**CD99L2 (CD99 molecule like 2) in Chlorocebus sabaeus**

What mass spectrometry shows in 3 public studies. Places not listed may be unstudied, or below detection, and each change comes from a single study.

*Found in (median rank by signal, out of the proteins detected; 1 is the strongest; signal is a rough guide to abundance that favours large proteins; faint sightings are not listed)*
  Vero E6 cells	no. 2800 of 5100 (2 studies, 2100 to 3500)
  Vero E6 cells (Chlorocebus sabaeus with Severe acute respiratory syndrome coronavirus 2)	no. 3500 of 6100 (1 study)
  COS-7 cells	no. 4800 of 7900 (1 study)